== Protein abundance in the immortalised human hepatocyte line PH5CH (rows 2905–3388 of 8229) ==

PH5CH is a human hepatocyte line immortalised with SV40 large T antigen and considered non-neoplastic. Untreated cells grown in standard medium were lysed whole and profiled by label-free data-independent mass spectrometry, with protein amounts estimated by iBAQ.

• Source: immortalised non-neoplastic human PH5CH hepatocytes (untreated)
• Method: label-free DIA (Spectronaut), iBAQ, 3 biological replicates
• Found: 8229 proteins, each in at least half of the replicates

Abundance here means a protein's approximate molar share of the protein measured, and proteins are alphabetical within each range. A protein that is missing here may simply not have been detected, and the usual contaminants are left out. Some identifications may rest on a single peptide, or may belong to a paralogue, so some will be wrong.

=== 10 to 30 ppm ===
symbol	description
AAGAB	Alpha- and gamma-adaptin-binding protein p34
AATF	Protein AATF
ABHD10	Palmitoyl-protein thioesterase ABHD10, mitochondrial
ABHD11	sn-1-specific diacylglycerol lipase ABHD11
ABLIM1	Actin-binding LIM protein 1
ABT1	Activator of basal transcription 1
ACOX1	Peroxisomal acyl-coenzyme A oxidase 1
ACTR10	Actin-related protein 10
ADAM9	Disintegrin and metalloproteinase domain-containing protein 9
AGTRAP	Type-1 angiotensin II receptor-associated protein
AIFM2	Ferroptosis suppressor protein 1
AIRIM	AFG2-interacting ribosome maturation factor
AKAP8	A-kinase anchor protein 8
ALAD	Delta-aminolevulinic acid dehydratase
ALDH6A1	Methylmalonate-semialdehyde/malonate-semialdehyde dehydrogenase [acylating], mitochondrial
ANKHD1	Ankyrin repeat and KH domain-containing protein 1
AQR	RNA helicase aquarius
ARFIP2	Arfaptin-2
ARHGEF18	Rho guanine nucleotide exchange factor 18
ARK2N	Protein ARK2N
ARPIN	Arpin
ASDURF	ASNSD1 upstream open reading frame protein
ASH2L	Set1/Ash2 histone methyltransferase complex subunit ASH2
ASRGL1	Isoaspartyl peptidase/L-asparaginase
ATAD1	Outer mitochondrial transmembrane helix translocase
ATAD2	ATPase family AAA domain-containing protein 2
ATG101	Autophagy-related protein 101
ATG4B	Cysteine protease ATG4B
ATG5	Autophagy protein 5
ATL2	Atlastin-2
ATP6AP1	V-type proton ATPase subunit S1
ATP6AP2	Renin receptor
ATP6V0A1	V-type proton ATPase 116 kDa subunit a 1
ATXN7L3B	Ataxin-7-like protein 3B
AXL	Tyrosine-protein kinase receptor UFO
BABAM2	BRISC and BRCA1-A complex member 2
BAD	Bcl2-associated agonist of cell death
BAIAP2L1	BAR/IMD domain-containing adapter protein 2-like 1
BCL7B	B-cell CLL/lymphoma 7 protein family member B
BDH2	Dehydrogenase/reductase SDR family member 6
BGN	Biglycan
BICC1	Protein bicaudal C homolog 1
BICD2	Protein bicaudal D homolog 2
BIN3	Bridging integrator 3
BLOC1S1	Biogenesis of lysosome-related organelles complex 1 subunit 1
BRI3BP	BRI3-binding protein
BRPF3	Bromodomain and PHD finger-containing protein 3
C10orf67	Uncharacterized protein C10orf67, mitochondrial
C2orf49	Ashwin
C3	Complement C3
C8orf82	UPF0598 protein C8orf82
CANT1	Soluble calcium-activated nucleotidase 1
CASP8	Caspase-8
CAT	Catalase
CCDC166	Coiled-coil domain-containing protein 166
CCDC9	Coiled-coil domain-containing protein 9
CCDC93	Coiled-coil domain-containing protein 93
CCDC9B	Coiled-coil domain-containing protein 9B
CCNB2	G2/mitotic-specific cyclin-B2
CCNK	Cyclin-K
CDC26	Anaphase-promoting complex subunit CDC26
CDIPT	CDP-diacylglycerol--inositol 3-phosphatidyltransferase
CDK5RAP3	CDK5 regulatory subunit-associated protein 3
CDK7	Cyclin-dependent kinase 7
CDK9	Cyclin-dependent kinase 9
CDKAL1	Threonylcarbamoyladenosine tRNA methylthiotransferase
CENPV	Centromere protein V
CEP55	Centrosomal protein of 55 kDa
CGN	Cingulin
CHAF1B	Chromatin assembly factor 1 subunit B
CHCHD1	Small ribosomal subunit protein mS37
CHMP2B	Charged multivesicular body protein 2b
CHMP7	Charged multivesicular body protein 7
CHTF18	Chromosome transmission fidelity protein 18 homolog
CHUK	Inhibitor of nuclear factor kappa-B kinase subunit alpha
CLIP1	CAP-Gly domain-containing linker protein 1
CMSS1	Protein CMSS1
COMMD10	COMM domain-containing protein 10
CORO7	Coronin-7
CPD	Carboxypeptidase D
CPPED1	Serine/threonine-protein phosphatase CPPED1
CPSF1	Cleavage and polyadenylation specificity factor subunit 1
CPT1A	Carnitine O-palmitoyltransferase 1, liver isoform
CPT2	Carnitine O-palmitoyltransferase 2, mitochondrial
CRNKL1	Crooked neck-like protein 1
CST3	Cystatin-C
CTPS2	CTP synthase 2
CTR9	RNA polymerase-associated protein CTR9 homolog
CUSTOS	Protein CUSTOS
DCAF16	DDB1- and CUL4-associated factor 16
DCAF7	DDB1- and CUL4-associated factor 7
DCDC2	Doublecortin domain-containing protein 2
DCTN6	Dynactin subunit 6
DDX51	ATP-dependent RNA helicase DDX51
DDX52	Probable ATP-dependent RNA helicase DDX52
DDX59	Probable ATP-dependent RNA helicase DDX59
DECR2	Peroxisomal 2,4-dienoyl-CoA reductase [(3E)-enoyl-CoA-producing]
DERL2	Derlin-2
DESI1	Desumoylating isopeptidase 1
DHPS	Deoxyhypusine synthase
DHX37	Probable ATP-dependent RNA helicase DHX37
DHX38	Pre-mRNA-splicing factor ATP-dependent RNA helicase PRP16
DIS3L2	DIS3-like exonuclease 2
DMAP1	DNA methyltransferase 1-associated protein 1
DNAJB4	DnaJ homolog subfamily B member 4
DNAJC13	DnaJ homolog subfamily C member 13
DNAJC17	DnaJ homolog subfamily C member 17
DNASE2	Deoxyribonuclease-2-alpha
DOCK9	Dedicator of cytokinesis protein 9
DPF2	Zinc finger protein ubi-d4
DSN1	Kinetochore-associated protein DSN1 homolog
DYNLT1	Dynein light chain Tctex-type 1
ECD	Protein ecdysoneless homolog
ECSIT	Evolutionarily conserved signaling intermediate in Toll pathway, mitochondrial
ECT2	Protein ECT2
EDC3	Enhancer of mRNA-decapping protein 3
EEA1	Early endosome antigen 1
EIF2D	Eukaryotic translation initiation factor 2D
EIF2S3B	Eukaryotic translation initiation factor 2 subunit 3B
ELP1	Elongator complex protein 1
ERC1	ELKS/Rab6-interacting/CAST family member 1
ERCC6L	DNA excision repair protein ERCC-6-like
ERGIC3	Endoplasmic reticulum-Golgi intermediate compartment protein 3
EXOC4	Exocyst complex component 4
FAM83D	Protein FAM83D
FAR1	Fatty acyl-CoA reductase 1
FBLN1	Fibulin-1
FBXO22	F-box only protein 22
FBXO4	F-box only protein 4
FBXO7	F-box only protein 7
FECH	Ferrochelatase, mitochondrial
FHL3	Four and a half LIM domains protein 3
FNBP1	Formin-binding protein 1
FNDC3B	Fibronectin type III domain-containing protein 3B
FOSL1	Fos-related antigen 1
FRG1	Protein FRG1
FTL	Ferritin light chain
FUNDC2	FUN14 domain-containing protein 2
FXN	Frataxin, mitochondrial
GABARAP	Gamma-aminobutyric acid receptor-associated protein
GATC	Glutamyl-tRNA(Gln) amidotransferase subunit C, mitochondrial
GBF1	Golgi-specific brefeldin A-resistance guanine nucleotide exchange factor 1
GCA	Grancalcin
GCLC	Glutamate--cysteine ligase catalytic subunit
GEMIN6	Gem-associated protein 6
GGA2	ADP-ribosylation factor-binding protein GGA2
GGPS1	Geranylgeranyl pyrophosphate synthase
GLA	Alpha-galactosidase A
GLTP	Glycolipid transfer protein
GLYR1	Cytokine-like nuclear factor N-PAC
GOLGA2	Golgin subfamily A member 2
GOLM1	Golgi membrane protein 1
GPALPP1	GPALPP motifs-containing protein 1
GPRC5A	Retinoic acid-induced protein 3
GPX1	Glutathione peroxidase 1
GRIPAP1	GRIP1-associated protein 1
GRK2	Beta-adrenergic receptor kinase 1
GSDME	Gasdermin-E
GSTM2	Glutathione S-transferase Mu 2
GSTZ1	Maleylacetoacetate isomerase
GTF2A2	Transcription initiation factor IIA subunit 2
GTF3C3	General transcription factor 3C polypeptide 3
GTF3C4	General transcription factor 3C polypeptide 4
GYS1	Glycogen [starch] synthase, muscle
HACD2	Very-long-chain (3R)-3-hydroxyacyl-CoA dehydratase 2
HAX1	HCLS1-associated protein X-1
HBS1L	HBS1-like protein
HDDC2	5'-deoxynucleotidase HDDC2
HECTD1	E3 ubiquitin-protein ligase HECTD1
HEMK2	Methyltransferase HEMK2
HIF1AN	Hypoxia-inducible factor 1-alpha inhibitor
HLA-C	HLA class I histocompatibility antigen, C alpha chain
HMCES	Abasic site processing protein HMCES
HMG20A	High mobility group protein 20A
HMGN2	Non-histone chromosomal protein HMG-17
HMOX1	Heme oxygenase 1
HNRNPLL	Heterogeneous nuclear ribonucleoprotein L-like
HPF1	Histone PARylation factor 1
HS2ST1	Heparan sulfate 2-O-sulfotransferase 1
HSP90AB4P	Putative heat shock protein HSP 90-beta 4
HSPA13	Heat shock 70 kDa protein 13
IBA57	Iron-sulfur cluster assembly factor IBA57, mitochondrial
IFT25	Intraflagellar transport protein 25 homolog
IFT81	Intraflagellar transport protein 81 homolog
IGFBP4	Insulin-like growth factor-binding protein 4
IKBKG	NF-kappa-B essential modulator
IL18	Interleukin-18
INIP	SOSS complex subunit C
IRF3	Interferon regulatory factor 3
ISCA2	Iron-sulfur cluster assembly 2 homolog, mitochondrial
JUND	Transcription factor JunD
KCT2	Keratinocyte-associated transmembrane protein 2
KDM2A	Lysine-specific demethylase 2A
KDSR	3-ketodihydrosphingosine reductase
KNSTRN	Small kinetochore-associated protein
KRI1	Protein KRI1 homolog
KTI12	Protein KTI12 homolog
KYAT3	Kynurenine--oxoglutarate transaminase 3
L3HYPDH	Trans-3-hydroxy-L-proline dehydratase
LANCL2	LanC-like protein 2
LCMT1	Leucine carboxyl methyltransferase 1
LENG1	Leukocyte receptor cluster member 1
LIG3	DNA ligase 3
LLGL1	Lethal(2) giant larvae protein homolog 1
LNPK	Endoplasmic reticulum junction formation protein lunapark
LTV1	Protein LTV1 homolog
LYPLAL1	Lysophospholipase-like protein 1
LZTFL1	Leucine zipper transcription factor-like protein 1
MACROD1	ADP-ribose glycohydrolase MACROD1
MAP2K7	Dual specificity mitogen-activated protein kinase kinase 7
MAP4K4	Mitogen-activated protein kinase kinase kinase kinase 4
MAPKAPK2	MAP kinase-activated protein kinase 2
MBOAT7	Membrane-bound acylglycerophosphatidylinositol O-acyltransferase MBOAT7
MCAT	Malonyl-CoA-acyl carrier protein transacylase, mitochondrial
MEAK7	MTOR-associated protein MEAK7
MED20	Mediator of RNA polymerase II transcription subunit 20
MED4	Mediator of RNA polymerase II transcription subunit 4
METTL14	N(6)-adenosine-methyltransferase non-catalytic subunit METTL14
METTL26	Methyltransferase-like 26
METTL3	N(6)-adenosine-methyltransferase catalytic subunit METTL3
MFF	Mitochondrial fission factor
MGAT1	Alpha-1,3-mannosyl-glycoprotein 2-beta-N-acetylglucosaminyltransferase
MGAT2	Alpha-1,6-mannosyl-glycoprotein 2-beta-N-acetylglucosaminyltransferase
MICOS10	MICOS complex subunit MIC10
MID1	E3 ubiquitin-protein ligase Midline-1
MINPP1	Multiple inositol polyphosphate phosphatase 1
MMTAG2	Multiple myeloma tumor-associated protein 2
MND1	Meiotic nuclear division protein 1 homolog
MOB1A	MOB kinase activator 1A
MOB2	MOB kinase activator 2
MOCS3	Adenylyltransferase and sulfurtransferase MOCS3
MRPL2	Large ribosomal subunit protein uL2m
MRPL3	Large ribosomal subunit protein uL3m
MRPL33	Large ribosomal subunit protein bL33m
MRPL57	Large ribosomal subunit protein mL63
MRPS10	Small ribosomal subunit protein uS10m
MRPS5	Small ribosomal subunit protein uS5m
MSRA	Mitochondrial peptide methionine sulfoxide reductase
MT-ND4	NADH-ubiquinone oxidoreductase chain 4
MTA3	Metastasis-associated protein MTA3
MTCL1	Microtubule cross-linking factor 1
MTHFS	5-formyltetrahydrofolate cyclo-ligase
MTPAP	Poly(A) RNA polymerase, mitochondrial
MTX2	Metaxin-2
MVB12A	Multivesicular body subunit 12A
MVK	Mevalonate kinase
MYADM	Myeloid-associated differentiation marker
MYD88	Myeloid differentiation primary response protein MyD88
NAA40	N-alpha-acetyltransferase 40
NACC1	Nucleus accumbens-associated protein 1
NADK2	NAD kinase 2, mitochondrial
NCKAP1	Nck-associated protein 1
NCS1	Neuronal calcium sensor 1
NDC1	Nucleoporin NDC1
NDE1	Nuclear distribution protein nudE homolog 1
NDUFA11	NADH dehydrogenase [ubiquinone] 1 alpha subcomplex subunit 11
NDUFB2	NADH dehydrogenase [ubiquinone] 1 beta subcomplex subunit 2, mitochondrial
NDUFS4	NADH dehydrogenase [ubiquinone] iron-sulfur protein 4, mitochondrial
NEDD4L	E3 ubiquitin-protein ligase NEDD4-like
NELFCD	Negative elongation factor C/D
NIPSNAP3A	Protein NipSnap homolog 3A
NMD3	60S ribosomal export protein NMD3
NMI	N-myc-interactor
NOC4L	Nucleolar complex protein 4 homolog
NOL10	Nucleolar protein 10
NOL9	Polynucleotide 5'-hydroxyl-kinase NOL9
NOPCHAP1	NOP protein chaperone 1
NSL1	Kinetochore-associated protein NSL1 homolog
NSMCE2	E3 SUMO-protein ligase NSE2
NSUN5	28S rRNA (cytosine-C(5))-methyltransferase
NTPCR	Cancer-related nucleoside-triphosphatase
NUDT9	ADP-ribose pyrophosphatase, mitochondrial
NUP210	Nuclear pore membrane glycoprotein 210
NUP58	Nucleoporin p58/p45
NUP85	Nuclear pore complex protein Nup85
OPTN	Optineurin
OSBPL9	Oxysterol-binding protein-related protein 9
OTULIN	Ubiquitin thioesterase otulin
P3H2	Prolyl 3-hydroxylase 2
PAK1IP1	p21-activated protein kinase-interacting protein 1
PARN	Poly(A)-specific ribonuclease PARN
PAXX	Protein PAXX
PCK2	Phosphoenolpyruvate carboxykinase [GTP], mitochondrial
PCYT2	Ethanolamine-phosphate cytidylyltransferase
PDCL	Phosducin-like protein
PDF	Peptide deformylase, mitochondrial
PDHX	Pyruvate dehydrogenase protein X component, mitochondrial
PDIA5	Protein disulfide-isomerase A5
PDPR	Pyruvate dehydrogenase phosphatase regulatory subunit, mitochondrial
PDXP	Chronophin
PDZD11	PDZ domain-containing protein 11
PELO	Protein pelota homolog
PHF23	PHD finger protein 23
PHF6	PHD finger protein 6
PIGS	GPI-anchor transamidase component PIGS
PKN2	Serine/threonine-protein kinase N2
PLBD2	Putative phospholipase B-like 2
PM20D2	Xaa-Arg dipeptidase
PML	Protein PML
PMM1	Phosphomannomutase 1
POLD3	DNA polymerase delta subunit 3
POLR1A	DNA-directed RNA polymerase I subunit RPA1
POLR3K	DNA-directed RNA polymerase III subunit RPC10
POM121C	Nuclear envelope pore membrane protein POM 121C
POP4	Ribonuclease P protein subunit p29
POTEF	POTE ankyrin domain family member F
POU2F1	POU domain, class 2, transcription factor 1
PPIL2	RING-type E3 ubiquitin-protein ligase PPIL2
PPP2R5C	Serine/threonine-protein phosphatase 2A 56 kDa regulatory subunit gamma isoform
PPP3CB	Serine/threonine-protein phosphatase 2B catalytic subunit beta isoform
PPP4R1	Serine/threonine-protein phosphatase 4 regulatory subunit 1
PPP4R2	Serine/threonine-protein phosphatase 4 regulatory subunit 2
PPWD1	Peptidylprolyl isomerase domain and WD repeat-containing protein 1
PRC1	Protein regulator of cytokinesis 1
PRKAG1	5'-AMP-activated protein kinase subunit gamma-1
PRKAR1B	cAMP-dependent protein kinase type I-beta regulatory subunit
PRKCD	Protein kinase C delta type
PRKCI	Protein kinase C iota type
PRMT3	Protein arginine N-methyltransferase 3
PROCR	Endothelial protein C receptor
PRPF38B	Pre-mRNA-splicing factor 38B
PSMG4	Proteasome assembly chaperone 4
PTP4A1	Protein tyrosine phosphatase type IVA 1
PTPN12	Tyrosine-protein phosphatase non-receptor type 12
PUS1	Pseudouridylate synthase 1 homolog
PWP2	Periodic tryptophan protein 2 homolog
PXN	Paxillin
PYCARD	Apoptosis-associated speck-like protein containing a CARD
PYCR3	Pyrroline-5-carboxylate reductase 3
QPRT	Nicotinate-nucleotide pyrophosphorylase [carboxylating]
QTRT2	Queuine tRNA-ribosyltransferase accessory subunit 2
RAB12	Ras-related protein Rab-12
RAB4A	Ras-related protein Rab-4A
RAB8B	Ras-related protein Rab-8B
RABEP1	Rab GTPase-binding effector protein 1
RABGEF1	Rab5 GDP/GTP exchange factor
RABGGTB	Geranylgeranyl transferase type-2 subunit beta
RBBP5	Retinoblastoma-binding protein 5
RBM27	RNA-binding protein 27
RBM38	RNA-binding protein 38
RBM7	RNA-binding protein 7
RBMS1	RNA-binding motif, single-stranded-interacting protein 1
RBPJ	Recombining binding protein suppressor of hairless
REXO4	RNA exonuclease 4
RHOB	Rho-related GTP-binding protein RhoB
RHOT2	Mitochondrial Rho GTPase 2
RIF1	Telomere-associated protein RIF1
RIN1	Ras and Rab interactor 1
RNF5	E3 ubiquitin-protein ligase RNF5
RPAIN	RPA-interacting protein
RPP25L	Ribonuclease P protein subunit p25-like protein
RPS6KA5	Ribosomal protein S6 kinase alpha-5
RPUSD3	Mitochondrial mRNA pseudouridine synthase RPUSD3
RRP36	Ribosomal RNA processing protein 36 homolog
RRP9	U3 small nucleolar RNA-interacting protein 2
RSRC2	Arginine/serine-rich coiled-coil protein 2
SCAMP1	Secretory carrier-associated membrane protein 1
SDC4	Syndecan-4
SDF2	Stromal cell-derived factor 2
SDF2L1	Stromal cell-derived factor 2-like protein 1
SEC24A	Protein transport protein Sec24A
SETD7	Histone-lysine N-methyltransferase SETD7
SH2D4A	SH2 domain-containing protein 4A
SH3PXD2B	SH3 and PX domain-containing protein 2B
SHC1	SHC-transforming protein 1
SHCBP1	SHC SH2 domain-binding protein 1
SHOC2	Leucine-rich repeat protein SHOC-2
SHPK	Sedoheptulokinase
SIN3A	Paired amphipathic helix protein Sin3a
SLBP	Histone RNA hairpin-binding protein
SLC16A3	Monocarboxylate transporter 4
SLC25A12	Electrogenic aspartate/glutamate antiporter SLC25A12, mitochondrial
SLC29A1	Equilibrative nucleoside transporter 1
SLC39A14	Metal cation symporter ZIP14
SLC4A1AP	Kanadaptin
SLC7A1	High affinity cationic amino acid transporter 1
SMAP2	Stromal membrane-associated protein 2
SMARCA1	SWI/SNF-related matrix-associated actin-dependent regulator of chromatin subfamily A member 1
SMARCA4	SWI/SNF-related matrix-associated actin-dependent regulator of chromatin subfamily A member 4
SMARCC2	SWI/SNF complex subunit SMARCC2
SMG9	Nonsense-mediated mRNA decay factor SMG9
SMYD3	Histone-lysine N-methyltransferase SMYD3
SNX15	Sorting nexin-15
SNX8	Sorting nexin-8
SORBS3	Vinexin
SOX13	Transcription factor SOX-13
SP100	Nuclear autoantigen Sp-100
SPAG5	Sperm-associated antigen 5
SPART	Spartin
SPC25	Kinetochore protein Spc25
SPECC1	Cytospin-B
SPECC1L	Cytospin-A
SPIRE1	Protein spire homolog 1
SPOUT1	28S rRNA (uridine-N(3))-methyltransferase
SQLE	Squalene monooxygenase
SRC	Proto-oncogene tyrosine-protein kinase Src
SRPK2	SRSF protein kinase 2
SRRM1	Serine/arginine repetitive matrix protein 1
SSH3	Protein phosphatase Slingshot homolog 3
STK38	Serine/threonine-protein kinase 38
STRN	Striatin
STRN3	Striatin-3
STX3	Syntaxin-3
STX8	Syntaxin-8
STXBP1	Syntaxin-binding protein 1
SUGP1	SURP and G-patch domain-containing protein 1
SUN2	SUN domain-containing protein 2
SUPV3L1	ATP-dependent RNA helicase SUPV3L1, mitochondrial
SYF2	Pre-mRNA-splicing factor SYF2
SYMPK	Symplekin
TACC1	Transforming acidic coiled-coil-containing protein 1
TAF9	Transcription initiation factor TFIID subunit 9
TAGLN3	Transgelin-3
TBC1D13	TBC1 domain family member 13
TBC1D9B	TBC1 domain family member 9B
TBCD	Tubulin-specific chaperone D
TBL2	Transducin beta-like protein 2
TCEAL3	Transcription elongation factor A protein-like 3
TELO2	Telomere length regulation protein TEL2 homolog
TERF2IP	Telomeric repeat-binding factor 2-interacting protein 1
TEX10	Testis-expressed protein 10
TEX264	Testis-expressed protein 264
TEX30	Testis-expressed protein 30
TEX36	Testis-expressed protein 36
TGFB1	Transforming growth factor beta-1 proprotein
TGFB1I1	Transforming growth factor beta-1-induced transcript 1 protein
TGFB2	Transforming growth factor beta-2 proprotein
TGFBI	Transforming growth factor-beta-induced protein ig-h3
THUMPD3	tRNA (guanine(6)-N(2))-methyltransferase THUMP3
TIMM22	Mitochondrial import inner membrane translocase subunit Tim22
TMEM106B	Transmembrane protein 106B
TMEM115	Transmembrane protein 115
TMEM128	Transmembrane protein 128
TMEM160	Transmembrane protein 160
TMEM192	Transmembrane protein 192
TMEM209	Transmembrane protein 209
TMEM30A	Cell cycle control protein 50A
TMEM41B	Transmembrane protein 41B
TMEM70	Transmembrane protein 70, mitochondrial
TMUB1	Transmembrane and ubiquitin-like domain-containing protein 1
TOE1	Target of EGR1 protein 1
TOM1	Target of Myb1 membrane trafficking protein
TOMM5	Mitochondrial import receptor subunit TOM5 homolog
TOR1B	Torsin-1B
TOX4	TOX high mobility group box family member 4
TP53BP2	Apoptosis-stimulating of p53 protein 2
TPRKB	EKC/KEOPS complex subunit TPRKB
TRMT1	tRNA (guanine(26)-N(2))-dimethyltransferase
TSC22D1	TSC22 domain family protein 1
TSEN34	tRNA-splicing endonuclease subunit Sen34
TSPAN3	Tetraspanin-3
TTC4	Tetratricopeptide repeat protein 4
TUBGCP2	Gamma-tubulin complex component 2
TUSC2	Tumor suppressor candidate 2
UBAC2	Ubiquitin-associated domain-containing protein 2
UBASH3B	Ubiquitin-associated and SH3 domain-containing protein B
UBE2O	(E3-independent) E2 ubiquitin-conjugating enzyme
UBE3A	Ubiquitin-protein ligase E3A
UBL7	Ubiquitin-like protein 7
UBR4	E3 ubiquitin-protein ligase UBR4
UBR7	Putative E3 ubiquitin-protein ligase UBR7
UBTD1	Ubiquitin domain-containing protein 1
UFL1	E3 UFM1-protein ligase 1
UNC119B	Protein unc-119 homolog B
UNC13D	Protein unc-13 homolog D
UQCC3	Ubiquinol-cytochrome-c reductase complex assembly factor 3
USP15	Ubiquitin carboxyl-terminal hydrolase 15
USP8	Ubiquitin carboxyl-terminal hydrolase 8
UTP15	U3 small nucleolar RNA-associated protein 15 homolog
UTP25	U3 small nucleolar RNA-associated protein 25 homolog
VPS45	Vacuolar protein sorting-associated protein 45
WDHD1	WD repeat and HMG-box DNA-binding protein 1
WDR36	WD repeat-containing protein 36
WDR46	WD repeat-containing protein 46
WFS1	Wolframin
WRNIP1	ATPase WRNIP1
XRCC4	DNA repair protein XRCC4
YME1L1	ATP-dependent zinc metalloprotease YME1L1
YTHDF1	YTH domain-containing family protein 1
YY1	Transcriptional repressor protein YY1
ZC3HC1	Zinc finger C3HC-type protein 1
ZNF622	Cytoplasmic 60S subunit biogenesis factor ZNF622
ZW10	Centromere/kinetochore protein zw10 homolog
ZWINT	Outer kinetochore KNL1 complex subunit ZWINT